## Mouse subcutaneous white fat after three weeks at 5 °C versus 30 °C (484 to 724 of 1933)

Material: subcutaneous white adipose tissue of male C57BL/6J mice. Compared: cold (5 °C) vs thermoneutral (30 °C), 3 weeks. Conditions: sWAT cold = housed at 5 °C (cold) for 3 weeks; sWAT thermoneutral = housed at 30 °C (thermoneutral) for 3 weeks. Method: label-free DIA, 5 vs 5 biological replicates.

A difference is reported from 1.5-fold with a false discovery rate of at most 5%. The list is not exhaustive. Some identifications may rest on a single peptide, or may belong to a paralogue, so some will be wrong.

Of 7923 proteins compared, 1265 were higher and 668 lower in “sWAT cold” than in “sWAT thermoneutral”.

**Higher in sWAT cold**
Gene	Protein	Fold	q
Coq9	Ubiquinone biosynthesis protein COQ9, mitochondrial	3.7x	3e-06
Coa6	Cytochrome c oxidase assembly factor 6 homolog	3.7x	1e-06
Slc4a4	Electrogenic sodium bicarbonate cotransporter 1	3.7x	2e-06
Mrps18a	Large ribosomal subunit protein mL66	3.7x	4e-06
Ldhd	Probable D-lactate dehydrogenase, mitochondrial	3.7x	1e-05
Immp1l	Mitochondrial inner membrane protease subunit 1	3.7x	0.005
Ndufb11	NADH dehydrogenase [ubiquinone] 1 beta subcomplex subunit 11, mitochondrial	3.7x	4e-07
Mmab	Corrinoid adenosyltransferase MMAB	3.7x	2e-05
Gatc	Glutamyl-tRNA(Gln) amidotransferase subunit C, mitochondrial	3.7x	3e-05
Sdhc	Succinate dehydrogenase cytochrome b560 subunit, mitochondrial	3.7x	1e-06
Mrps24	Small ribosomal subunit protein uS3m	3.7x	4e-07
Mup1/Mup2	Major urinary protein 1	3.7x	0.0003
Mdh2	Malate dehydrogenase, mitochondrial	3.7x	4e-07
Mrpl58	Large ribosomal subunit protein mL62	3.7x	7e-06
Ndufs3	NADH dehydrogenase [ubiquinone] iron-sulfur protein 3, mitochondrial	3.7x	4e-07
Dld	Dihydrolipoyl dehydrogenase, mitochondrial	3.7x	9e-07
Hspa9	Stress-70 protein, mitochondrial	3.7x	7e-07
Msrb2	Methionine-R-sulfoxide reductase B2, mitochondrial	3.7x	7e-07
Q9CWB7	Glutaredoxin-like protein C5orf63 homolog	3.6x	0.0001
Pnpla3	1-acylglycerol-3-phosphate O-acyltransferase Pnpla3	3.6x	7e-05
Ndufaf4	NADH dehydrogenase [ubiquinone] 1 alpha subcomplex assembly factor 4	3.6x	2e-06
Prdx3	Thioredoxin-dependent peroxide reductase, mitochondrial	3.6x	9e-07
Lias	Lipoyl synthase, mitochondrial	3.6x	8e-06
Nudt7	Peroxisomal coenzyme A diphosphatase NUDT7	3.6x	4e-07
Cisd3	CDGSH iron-sulfur domain-containing protein 3, mitochondrial	3.6x	4e-06
Gfm2	Ribosome-releasing factor 2, mitochondrial	3.6x	4e-07
Sdha	Succinate dehydrogenase [ubiquinone] flavoprotein subunit, mitochondrial	3.6x	5e-07
Mup2	Major urinary protein 2	3.6x	0.0001
Uqcr10	Cytochrome b-c1 complex subunit 9	3.6x	4e-07
Ybx2	Y-box-binding protein 2	3.6x	0.0003
Cox7b	Cytochrome c oxidase subunit 7B, mitochondrial	3.6x	5e-07
Mrpl15	Large ribosomal subunit protein uL15m	3.6x	4e-06
Q91V76	Ester hydrolase C11orf54 homolog	3.6x	3e-06
Fh	Fumarate hydratase, mitochondrial	3.6x	4e-07
Agpat2	1-acyl-sn-glycerol-3-phosphate acyltransferase beta	3.6x	1e-05
Sco2	Protein SCO2 homolog, mitochondrial	3.6x	2e-06
Ttc19	Tetratricopeptide repeat protein 19, mitochondrial	3.6x	2e-06
Slc11a1	Natural resistance-associated macrophage protein 1	3.6x	0.02
Slc25a51	Mitochondrial nicotinamide adenine dinucleotide transporter SLC25A51	3.5x	1e-06
Pafah2	Platelet-activating factor acetylhydrolase 2, cytoplasmic	3.5x	1e-06
Timm10b	Mitochondrial import inner membrane translocase subunit Tim10 B	3.5x	2e-05
Sdhd	Succinate dehydrogenase [ubiquinone] cytochrome b small subunit, mitochondrial	3.5x	3e-06
Slirp	SRA stem-loop-interacting RNA-binding protein, mitochondrial	3.5x	6e-07
Smim20	Small integral membrane protein 20	3.5x	5e-07
Abcd3	ATP-binding cassette sub-family D member 3	3.5x	4e-07
Mrps33	Small ribosomal subunit protein mS33	3.5x	1e-06
Mtnd4	NADH-ubiquinone oxidoreductase chain 4	3.5x	4e-07
Ahsp	Alpha-hemoglobin-stabilizing protein	3.5x	0.002
Pfkl	ATP-dependent 6-phosphofructokinase, liver type	3.5x	7e-06
Tmem186	Transmembrane protein 186	3.5x	6e-07
Rmdn3	Regulator of microtubule dynamics protein 3	3.5x	2e-06
Slc25a19	Mitochondrial thiamine pyrophosphate carrier	3.5x	4e-07
Mtch2	Mitochondrial carrier homolog 2	3.5x	5e-07
Lpin1	Phosphatidate phosphatase LPIN1	3.5x	4e-06
Coa7	Cytochrome c oxidase assembly factor 7	3.5x	4e-07
Dhodh	Dihydroorotate dehydrogenase (quinone), mitochondrial	3.5x	3e-06
Txnrd2	Thioredoxin reductase 2, mitochondrial	3.5x	1e-06
Timm44	Mitochondrial import inner membrane translocase subunit TIM44	3.5x	7e-06
Tmem79	Transmembrane protein 79	3.4x	3e-06
Mrps14	Small ribosomal subunit protein uS14m	3.4x	5e-06
Acaca	Acetyl-CoA carboxylase 1	3.4x	4e-05
Eci1	Enoyl-CoA delta isomerase 1, mitochondrial	3.4x	1e-06
Mrpl2	Large ribosomal subunit protein uL2m	3.4x	1e-05
Etfa	Electron transfer flavoprotein subunit alpha, mitochondrial	3.4x	6e-07
Mtnd1	NADH-ubiquinone oxidoreductase chain 1	3.4x	9e-07
Uqcc4	Ubiquinol-cytochrome c reductase complex assembly factor 4	3.4x	4e-06
Osbpl6	Oxysterol-binding protein-related protein 6	3.4x	0.04
Rdh13	Retinol dehydrogenase 13	3.4x	4e-07
Ndufaf3	NADH dehydrogenase [ubiquinone] 1 alpha subcomplex assembly factor 3	3.4x	8e-07
Rmnd1	Required for meiotic nuclear division protein 1 homolog	3.4x	7e-07
Mrpl27	Large ribosomal subunit protein bL27m	3.4x	5e-07
Sdr39u1	Epimerase family protein SDR39U1	3.4x	8e-07
Slc25a35	Solute carrier family 25 member 35	3.4x	8e-06
Mrps7	Small ribosomal subunit protein uS7m	3.4x	6e-06
Mrps31	Small ribosomal subunit protein mS31	3.4x	5e-05
Cisd1	CDGSH iron-sulfur domain-containing protein 1	3.4x	1e-06
Cox7a2l	Cytochrome c oxidase subunit 7A2-like, mitochondrial	3.4x	4e-07
Oxnad1	Oxidoreductase NAD-binding domain-containing protein 1	3.4x	9e-07
Cyp2u1	Cytochrome P450 2U1	3.4x	2e-05
Serhl	Serine hydrolase-like protein	3.3x	9e-07
Guf1	Translation factor Guf1, mitochondrial	3.3x	9e-07
Ddx28	Probable ATP-dependent RNA helicase DDX28	3.3x	0.0005
Mrpl4	Large ribosomal subunit protein uL4m	3.3x	1e-05
Dhrs7	Dehydrogenase/reductase SDR family member 7	3.3x	7e-07
Mrps5	Small ribosomal subunit protein uS5m	3.3x	4e-07
Atad3a	ATPase family AAA domain-containing protein 3A	3.3x	1e-06
Abcb8	Mitochondrial potassium channel ATP-binding subunit	3.3x	4e-07
Etfb	Electron transfer flavoprotein subunit beta	3.3x	8e-07
Acss2	Acetyl-coenzyme A synthetase, cytoplasmic	3.3x	5e-05
Cyp1a2	Cytochrome P450 1A2	3.3x	0.02
Ehhadh	Peroxisomal bifunctional enzyme	3.3x	1e-05
Ndufa1	NADH dehydrogenase [ubiquinone] 1 alpha subcomplex subunit 1	3.3x	4e-07
Mtg1	Mitochondrial ribosome-associated GTPase 1	3.3x	4e-05
Fxn	Frataxin, mitochondrial	3.3x	3e-05
Cox15	Heme A synthase COX15	3.3x	2e-06
Timm29	Mitochondrial import inner membrane translocase subunit Tim29	3.3x	6e-07
Tmem69	Transmembrane protein 69	3.3x	7e-05
Acads	Short-chain specific acyl-CoA dehydrogenase, mitochondrial	3.3x	2e-06
Hsdl2	Hydroxysteroid dehydrogenase-like protein 2	3.3x	4e-07
Mtnd5	NADH-ubiquinone oxidoreductase chain 5	3.3x	5e-07
Pcca	Propionyl-CoA carboxylase alpha chain, mitochondrial	3.3x	1e-06
Elovl6	Very long chain fatty acid elongase 6	3.3x	2e-05
Aurkaip1	Small ribosomal subunit protein mS38	3.2x	4e-06
Gadd45gip1	Large ribosomal subunit protein mL64	3.2x	5e-05
Fdft1	Squalene synthase	3.2x	3e-06
Q8VE95	UPF0598 protein C8orf82 homolog	3.2x	7e-07
Tmem143	Transmembrane protein 143	3.2x	3e-06
Slc25a44	Solute carrier family 25 member 44	3.2x	3e-06
mt-Nd2	NADH-ubiquinone oxidoreductase chain 2	3.2x	1e-06
Mrpl1	Large ribosomal subunit protein uL1m	3.2x	2e-05
Mrps12	Small ribosomal subunit protein uS12m	3.2x	1e-05
Hspe1	10 kDa heat shock protein, mitochondrial	3.2x	1e-05
Acot1/Acot6/Acot5/…	Acyl-coenzyme A thioesterase 1	3.2x	5e-07
Mto1	5-taurinomethyluridine-[tRNA] synthase subunit MTO1, mitochondrial	3.2x	9e-07
Pccb	Propionyl-CoA carboxylase beta chain, mitochondrial	3.2x	3e-06
Mrpl9	Large ribosomal subunit protein bL9m	3.2x	2e-06
Timmdc1	Complex I assembly factor TIMMDC1, mitochondrial	3.2x	3e-06
Uqcr11	Cytochrome b-c1 complex subunit 10	3.2x	0.0007
Mtx2	Metaxin-2	3.2x	9e-07
Gde1	Glycerophosphodiester phosphodiesterase 1	3.2x	2e-06
Fabp5	Fatty acid-binding protein 5	3.2x	5e-05

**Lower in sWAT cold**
Gene	Protein	Fold	q
Ncoa3	Nuclear receptor coactivator 3	1.8x	0.04
Mns1	Meiosis-specific nuclear structural protein 1	1.8x	0.003
Rxra/Rxrb	Retinoic acid receptor RXR-alpha	1.8x	0.0002
Apoh	Beta-2-glycoprotein 1	1.8x	0.002
Isg20	Interferon-stimulated gene 20 kDa protein	1.8x	0.03
Q9CRW3	UPF0538 protein C2orf76 homolog	1.8x	0.0002
Tmem43	Transmembrane protein 43	1.8x	8e-05
P03987	Ig gamma-3 chain C region	1.8x	0.02
Tti2	TELO2-interacting protein 2	1.8x	0.01
Erlin1	Erlin-1	1.8x	0.0004
Foxn3	Forkhead box protein N3	1.8x	0.01
Morc3	MORC family CW-type zinc finger protein 3	1.8x	0.0009
Gstt1	Glutathione S-transferase theta-1	1.8x	0.0001
Dock8	Dedicator of cytokinesis protein 8	1.8x	0.001
Col15a1	Collagen alpha-1(XV) chain	1.8x	0.0006
Smyd3	Histone-lysine N-methyltransferase SMYD3	1.8x	0.01
Cd3g	T-cell surface glycoprotein CD3 gamma chain	1.8x	0.003
Ccl8	C-C motif chemokine 8	1.8x	0.02
Slc27a3	Long-chain fatty acid transport protein 3	1.8x	0.001
Vnn1	Pantetheinase	1.8x	0.04
Samhd1	Deoxynucleoside triphosphate triphosphohydrolase SAMHD1	1.8x	0.0002
Hvcn1	Voltage-gated hydrogen channel 1	1.8x	0.007
Zbp1	Z-DNA-binding protein 1	1.7x	0.001
Cfb	Complement factor B	1.7x	0.004
Ormdl2	ORM1-like protein 2	1.7x	0.01
Tmem209	Transmembrane protein 209	1.7x	0.006
Itgb1bp1	Integrin beta-1-binding protein 1	1.7x	0.0007
Hace1	E3 ubiquitin-protein ligase HACE1	1.7x	0.02
Dolpp1	Dolichyldiphosphatase 1	1.7x	0.0001
Lamb2	Laminin subunit beta-2	1.7x	0.002
Lpgat1	Acyl-CoA:lysophosphatidylglycerol acyltransferase 1	1.7x	0.0002
Twf2	Twinfilin-2	1.7x	9e-05
H1-3	Histone H1.3	1.7x	0.02
Lpxn	Leupaxin	1.7x	0.004
Iglc2/Iglc3	Ig lambda-2 chain C region	1.7x	0.04
Ehmt2	Histone-lysine N-methyltransferase EHMT2	1.7x	0.02
Ids	Iduronate 2-sulfatase	1.7x	0.001
Dcps	m7GpppX diphosphatase	1.7x	7e-05
Eeig2	EEIG family member 2	1.7x	0.01
Rps6ka3	Ribosomal protein S6 kinase alpha-3	1.7x	7e-06
Prkd2	Serine/threonine-protein kinase D2	1.7x	0.001
Slc6a2	Sodium-dependent noradrenaline transporter	1.7x	0.007
Mier1	Mesoderm induction early response protein 1	1.7x	0.002
Daxx	Death domain-associated protein 6	1.7x	0.007
Itgb2	Integrin beta-2	1.7x	0.0001
Gmfg	Glia maturation factor gamma	1.7x	0.0002
Pid1	PTB-containing, cubilin and LRP1-interacting protein	1.7x	0.0003
Nfat5	Nuclear factor of activated T-cells 5	1.7x	0.001
Trex1	Three-prime repair exonuclease 1	1.7x	0.0003
C1qc	Complement C1q subcomponent subunit C	1.7x	0.005
Spon1	Spondin-1	1.7x	0.001
Mfge8	Lactadherin	1.7x	0.008
Tpsb2	Tryptase beta-2	1.7x	0.0006
Lama3	Laminin subunit alpha-3	1.7x	0.003
Itih5	Inter-alpha-trypsin inhibitor heavy chain H5	1.7x	0.001
Oas1a	2'-5'-oligoadenylate synthase 1A	1.7x	0.0003
Carmil1	F-actin-uncapping protein LRRC16A	1.7x	0.001
Elmo1	Engulfment and cell motility protein 1	1.7x	0.0004
Smoc2	SPARC-related modular calcium-binding protein 2	1.7x	0.008
Col6a6	Collagen alpha-6(VI) chain	1.7x	0.003
Nrde2	Nuclear exosome regulator NRDE2	1.7x	0.004
Spcs3	Signal peptidase complex subunit 3	1.7x	7e-05
Prkcb	Protein kinase C beta type	1.7x	0.0004
Ankrd44	Serine/threonine-protein phosphatase 6 regulatory ankyrin repeat subunit B	1.7x	4e-05
Prps2/Prps1	Ribose-phosphate pyrophosphokinase 2	1.7x	5e-05
Dtx2	Probable E3 ubiquitin-protein ligase DTX2	1.7x	0.03
Adrb3	Beta-3 adrenergic receptor	1.7x	0.0007
Cyth4	Cytohesin-4	1.7x	0.002
Anxa2	Annexin A2	1.7x	0.0002
Zap70/Syk	Tyrosine-protein kinase ZAP-70	1.7x	0.001
Rtn1	Reticulon-1	1.7x	0.0003
Pacc1	Proton-activated chloride channel	1.7x	0.008
Tead1	Transcriptional enhancer factor TEF-1	1.7x	0.008
Syngr2	Synaptogyrin-2	1.7x	0.0009
Crym	Ketimine reductase mu-crystallin	1.7x	0.03
Psmb10	Proteasome subunit beta type-10	1.7x	6e-05
Arl4a	ADP-ribosylation factor-like protein 4A	1.7x	0.01
Osr2	Protein odd-skipped-related 2	1.7x	0.002
Nans	N-acetylneuraminate-9-phosphate synthase	1.7x	2e-05
Adgre1	Adhesion G protein-coupled receptor E1	1.7x	0.007
Ace	Angiotensin-converting enzyme	1.7x	0.002
Ubxn7	UBX domain-containing protein 7	1.7x	2e-05
Hnrnpa0	Heterogeneous nuclear ribonucleoprotein A0	1.7x	4e-05
Hgfac	Hepatocyte growth factor activator serine protease	1.7x	0.005
Yif1a	Protein YIF1A	1.7x	0.0007
Porcn	Protein-serine O-palmitoleoyltransferase porcupine	1.7x	0.009
Ankrd13a	Ankyrin repeat domain-containing protein 13A	1.7x	0.0001
Ptprb/Ptbp1/Ptbp3	Receptor-type tyrosine-protein phosphatase beta	1.7x	0.0001
Ctc1	CST complex subunit CTC1	1.7x	0.0004
Irgm2	Immunity-related GTPase family M protein 2	1.7x	0.02
Cma1	Chymase	1.7x	0.001
Cbln1	Cerebellin-1	1.7x	0.004
Dclk1	Serine/threonine-protein kinase DCLK1	1.7x	0.005
Rnaseh2a	Ribonuclease H2 subunit A	1.7x	0.0003
Slco2a1	Solute carrier organic anion transporter family member 2A1	1.7x	0.003
Taf11	Transcription initiation factor TFIID subunit 11	1.7x	0.02
Pdia4	Protein disulfide-isomerase A4	1.7x	9e-06
Fgg	Fibrinogen gamma chain	1.7x	0.004
Galnt1	Polypeptide N-acetylgalactosaminyltransferase 1	1.7x	0.0005
Fbxo45	F-box/SPRY domain-containing protein 1	1.7x	0.03
Ltbp2	Latent-transforming growth factor beta-binding protein 2	1.7x	0.04
C1qb	Complement C1q subcomponent subunit B	1.7x	0.005
Jpt2	Jupiter microtubule associated homolog 2	1.7x	1e-05
Col4a2	Collagen alpha-2(IV) chain	1.7x	0.0003
Gimap5	GTPase IMAP family member 5	1.7x	0.002
Cybc1	Cytochrome b-245 chaperone 1	1.7x	4e-05
Gmip	GEM-interacting protein	1.7x	0.009
Hdac3	Histone deacetylase 3	1.7x	0.003
Fen1	Flap endonuclease 1	1.7x	0.03
Entpd2	Ectonucleoside triphosphate diphosphohydrolase 2	1.7x	0.0004
Alox15	Polyunsaturated fatty acid lipoxygenase ALOX15	1.7x	0.003
Tmem115	Transmembrane protein 115	1.7x	0.01
Hpf1	Histone PARylation factor 1	1.7x	0.02
Ghr	Growth hormone receptor	1.7x	0.0006
Tle3	Transducin-like enhancer protein 3	1.7x	0.0002
Plxnb3	Plexin-B3	1.7x	0.002
Eef2k	Eukaryotic elongation factor 2 kinase	1.7x	0.0002
Slc22a3	Solute carrier family 22 member 3	1.7x	0.001
Parp14	Protein mono-ADP-ribosyltransferase PARP14	1.7x	0.0001
Tusc3	Dolichyl-diphosphooligosaccharide--protein glycosyltransferase subunit TUSC3	1.7x	0.0002